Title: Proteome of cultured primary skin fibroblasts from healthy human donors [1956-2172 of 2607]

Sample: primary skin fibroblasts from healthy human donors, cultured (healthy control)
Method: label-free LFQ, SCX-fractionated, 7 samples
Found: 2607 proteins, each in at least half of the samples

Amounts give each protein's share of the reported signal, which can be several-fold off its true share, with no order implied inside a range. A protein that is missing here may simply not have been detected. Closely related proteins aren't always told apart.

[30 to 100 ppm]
ATPase family gene 2 protein homolog A (AFG2A); Glycogen debranching enzyme (AGL); AH receptor-interacting protein (AIP); A-kinase anchor protein 13 (AKAP13); Methylmalonate-semialdehyde/malonate-semialdehyde dehydrogenase [acylating], mitochondrial (ALDH6A1); GDP-Man:Man(3)GlcNAc(2)-PP-Dol alpha-1,2-mannosyltransferase (ALG11); Amyloid beta precursor like protein 2 (APLP2); Arf-GAP with Rho-GAP domain, ANK repeat and PH domain-containing protein 1 (ARAP1); Brefeldin A-inhibited guanine nucleotide-exchange protein 2 (ARFGEF2); Rho guanine nucleotide exchange factor 17 (ARHGEF17); ADP-ribosylation factor-like protein 2 (ARL2); Atlastin-2 (ATL2); Calcium-transporting ATPase type 2C member 1 (ATP2C1); ATP synthase F(0) complex subunit g, mitochondrial (ATP5MG); V-type proton ATPase subunit H (ATP6V1H); Cell death regulator Aven (AVEN); Calcium-binding protein 39 (CAB39); Cytosolic arginine sensor for mTORC1 subunit 2 (CASTOR2); Coiled-coil domain-containing protein 9 (CCDC9); Cell cycle progression protein 1 (CCPG1); Serine/threonine-protein kinase MRCK alpha (CDC42BPA); Cyclin-dependent kinase 11B (CDK11B/CDK11A); Cyclin-dependent kinase 5 (CDK5); CDKN2A-interacting protein (CDKN2AIP); CLIP-associating protein 2 (CLASP2); Conserved oligomeric Golgi complex subunit 6 (COG6); Collagen alpha-1(XVIII) chain (COL18A1); Cullin-2 (CUL2); Cytochrome P450 1B1 (CYP1B1); Small ribosomal subunit protein mS29 (DAP3).
Discoidin domain-containing receptor 2 (DDR2); Diacylglycerol kinase alpha (DGKA); Dehydrogenase/reductase SDR family member 1 (DHRS1); Dehydrogenase/reductase SDR family member 7B (DHRS7B); Putative ATP-dependent RNA helicase DHX57 (DHX57); Disco-interacting protein 2 homolog B (DIP2B); Exosome complex exonuclease RRP44 (DIS3); DnaJ homolog subfamily C member 2 (DNAJC2); Dynamin-1 (DNM1); Dedicator of cytokinesis protein 10 (DOCK10); Deoxyuridine 5'-triphosphate nucleotidohydrolase, mitochondrial (DUT); Ephrin type-A receptor 2 (EPHA2); ELKS/Rab6-interacting/CAST family member 1 (ERC1); Endoplasmic reticulum lectin 1 (ERLEC1); Tumor necrosis factor receptor superfamily member 6 (FAS); FHF complex subunit HOOK interacting protein 2A (FHIP2A); Flotillin-2 (FLOT2); Ferritin light chain (FTL); Growth arrest-specific protein 6 (GAS6); Guanylate-binding protein 2 (GBP2); Guanine nucleotide-binding protein subunit alpha-13 (GNA13); Golgi membrane protein 1 (GOLM1); GrpE protein homolog 1, mitochondrial (GRPEL1); Transcription initiation factor IIA subunit 1 (GTF2A1); Huntingtin-interacting protein 1 (HIP1); Hydroxymethylglutaryl-CoA lyase, mitochondrial (HMGCL); Basement membrane-specific heparan sulfate proteoglycan core protein (HSPG2); Huntingtin (HTT); Iron-sulfur cluster assembly factor IBA57, mitochondrial (IBA57); Kinesin-like protein KIF13A (KIF13A).
KIF-binding protein (KIFBP); Leucine--tRNA ligase, mitochondrial (LARS2); LEM domain-containing protein 2 (LEMD2); Phosphatidate phosphatase LPIN1 (LPIN1); Lipopolysaccharide-responsive and beige-like anchor protein (LRBA); DISP complex protein LRCH3 (LRCH3); Large subunit GTPase 1 homolog (LSG1); Protein LZIC (LZIC); Mitotic spindle assembly checkpoint protein MAD1 (MAD1L1); Mitogen-activated protein kinase 7 (MAPK7); MAP/microtubule affinity-regulating kinase 3 (MARK3); Mitochondrial fission factor (MFF); MICAL-like protein 2 (MICALL2); Multiple PDZ domain protein (MPDZ); Double-strand break repair protein MRE11 (MRE11); DNA mismatch repair protein Msh2 (MSH2); E3 ubiquitin-protein ligase MYCBP2 (MYCBP2); Gamma-soluble NSF attachment protein (NAPG); Condensin complex subunit 3 (NCAPG); NADH dehydrogenase [ubiquinone] 1 alpha subcomplex subunit 5 (NDUFA5); Na(+)/H(+) exchange regulatory cofactor NHE-RF2 (NHERF2); Probable aminopeptidase NPEPL1 (NPEPL1); 5'-nucleotidase (NT5E); Nucleoporin Nup43 (NUP43); Nucleoporin p54 (NUP54); Nuclear pore complex protein Nup93 (NUP93); 2-oxoglutarate and iron-dependent oxygenase domain-containing protein 3 (OGFOD3); Oxidation resistance protein 1 (OXR1); Protein mono-ADP-ribosyltransferase PARP14 (PARP14); Phosducin-like protein 3 (PDCL3).
[Pyruvate dehydrogenase [acetyl-transferring]]-phosphatase 1, mitochondrial (PDP1); Inactive tyrosine-protein kinase PEAK1 (PEAK1); Phosphoinositide 3-kinase regulatory subunit 4 (PIK3R4); Polycystin-2 (PKD2); Mitochondrial-processing peptidase subunit alpha (PMPCA); Amidophosphoribosyltransferase (PPAT); Nuclear inhibitor of protein phosphatase 1 (PPP1R8); Proline-rich protein PRCC (PRCC); Guanine nucleotide-exchange factor SEC12 (PREB); Protein kinase C delta type (PRKCD); Prosaposin (PSAP); PH and SEC7 domain-containing protein 3 (PSD3); Prostaglandin E synthase 2 (PTGES2); Tyrosine-protein phosphatase non-receptor type 13 (PTPN13); Receptor-type tyrosine-protein phosphatase S (PTPRS); Pseudouridylate synthase 7 homolog (PUS7); PX domain-containing protein kinase-like protein (PXK); Apoptosis-associated speck-like protein containing a CARD (PYCARD); Partner of Y14 and mago (PYM1); Ras-related protein Rab-9A (RAB9A); Rab GTPase-binding effector protein 2 (RABEP2); Rab GTPase-activating protein 1-like (RABGAP1L); Geranylgeranyl transferase type-2 subunit alpha (RABGGTA); DNA repair protein RAD50 (RAD50); Ribonucleoprotein PTB-binding 1 (RAVER1); Histone-binding protein RBBP7 (RBBP7); Ras and Rab interactor 1 (RIN1); RNA polymerase-associated protein RTF1 homolog (RTF1); SAM and SH3 domain-containing protein 1 (SASH1); Septin-6 (SEPTIN6).
Endophilin-B2 (SH3GLB2); SH3 and PX domain-containing protein 2A (SH3PXD2A); NAD-dependent protein deacylase sirtuin-5, mitochondrial (SIRT5); Long-chain fatty acid transport protein 3 (SLC27A3); Schlafen family member 5 (SLFN5); Stromal membrane-associated protein 2 (SMAP2); Structural maintenance of chromosomes protein 3 (SMC3); Nonsense-mediated mRNA decay factor SMG8 (SMG8); U5 small nuclear ribonucleoprotein 200 kDa helicase (SNRNP200); Sorting nexin-29 (SNX29); Spermatogenesis-associated serine-rich protein 2 (SPATS2); Protein spinster homolog 1 (SPNS1); SLIT-ROBO Rho GTPase-activating protein 2 (SRGAP2); STAM-binding protein (STAMBP); Striatin-interacting protein 1 (STRIP1); Antigen peptide transporter 1 (TAP1); Tubulin-specific chaperone C (TBCC); T-complex protein 11-like protein 1 (TCP11L1); tRNA (guanine(6)-N(2))-methyltransferase THUMP3 (THUMPD3); Thioredoxin-related transmembrane protein 4 (TMX4); Transportin-3 (TNPO3); Tumor protein p53-inducible protein 11 (TP53I11); EKC/KEOPS complex subunit TP53RK (TP53RK); Tripartite motif-containing protein 16 (TRIM16); Tripartite motif-containing protein 3 (TRIM3); E3 ubiquitin-protein ligase TRIM56 (TRIM56); E3 ubiquitin-protein ligase TRIP12 (TRIP12); CCA tRNA nucleotidyltransferase 1, mitochondrial (TRNT1); TSC22 domain family protein 4 (TSC22D4); Pre-rRNA-processing protein TSR1 homolog (TSR1).
Gamma-tubulin complex component 3 (TUBGCP3); Ubiquitin conjugation factor E4 A (UBE4A); Vesicle transport protein USE1 (USE1); Ubiquitin carboxyl-terminal hydrolase 8 (USP8); Vacuolar protein sorting-associated protein 16 homolog (VPS16); Vacuolar protein sorting-associated protein 33A (VPS33A); Vacuolar protein sorting-associated protein 51 homolog (VPS51); Vacuolar protein sorting-associated protein 52 homolog (VPS52); Vacuolar protein sorting-associated protein 53 homolog (VPS53); von Willebrand factor A domain-containing protein 8 (VWA8); WD repeat-containing protein 26 (WDR26); WD repeat-containing protein 81 (WDR81); Wolframin (WFS1); 5'-3' exoribonuclease 1 (XRN1).

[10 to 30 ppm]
Angio-associated migratory cell protein (AAMP); Acyl-CoA-binding domain-containing protein 5 (ACBD5); RAC-alpha serine/threonine-protein kinase (AKT1); Ankyrin-2 (ANK2); Anoctamin-6 (ANO6); Calmodulin-regulated spectrin-associated protein 2 (CAMSAP2); CD109 antigen (CD109); Chloride channel CLIC-like protein 1 (CLCC1); CCR4-NOT transcription complex subunit 4 (CNOT4); Conserved oligomeric Golgi complex subunit 7 (COG7); Crk-like protein (CRKL); mRNA-decapping enzyme 1A (DCP1A); F-box only protein 22 (FBXO22); Fragile X messenger ribonucleoprotein 1 (FMR1); G-protein-signaling modulator 1 (GPSM1); Glycogen synthase kinase-3 alpha (GSK3A); Homer protein homolog 3 (HOMER3); Junction-mediating and -regulatory protein (JMY); Membrane-bound acylglycerophosphatidylinositol O-acyltransferase MBOAT7 (MBOAT7).
Calcium uniporter protein, mitochondrial (MCU); [F-actin]-monooxygenase MICAL2 (MICAL2); MICAL-like protein 1 (MICALL1); Misshapen-like kinase 1 (MINK1); Microtubule cross-linking factor 1 (MTCL1); Myb-binding protein 1A (MYBBP1A); NEDD4-binding protein 1 (N4BP1); Nuclear factor NF-kappa-B p100 subunit (NFKB2); Inositol polyphosphate 5-phosphatase OCRL (OCRL); Serine/threonine-protein kinase PAK 1 (PAK1); Sister chromatid cohesion protein PDS5 homolog A (PDS5A); Prefoldin subunit 5 (PFDN5); 1-phosphatidylinositol 4,5-bisphosphate phosphodiesterase gamma-1 (PLCG1); Phosphomevalonate kinase (PMVK); Polymerase delta-interacting protein 3 (POLDIP3); Phosphopantothenate--cysteine ligase (PPCS); Focal adhesion kinase 1 (PTK2); Pumilio homolog 1 (PUM1); Pyrroline-5-carboxylate reductase 2 (PYCR2).
Ras-related protein Rab-8B (RAB8B); Ras GTPase-activating protein nGAP (RASAL2); RNA-binding protein 33 (RBM33); Protein Smaug homolog 2 (SAMD4B); Sorting nexin-4 (SNX4); Sorting nexin-7 (SNX7); Transcription elongation regulator 1 (TCERG1); Tight junction-associated protein 1 (TJAP1); tRNA (guanine(26)-N(2))-dimethyltransferase (TRMT1); Pseudouridylate synthase TRUB1 (TRUB1); Ubiquitin conjugation factor E4 B (UBE4B); E3 ubiquitin-protein ligase UBR1 (UBR1); Unconventional prefoldin RPB5 interactor 1 (URI1); Vacuolar protein sorting-associated protein 37A (VPS37A); WD repeat-containing protein 11 (WDR11).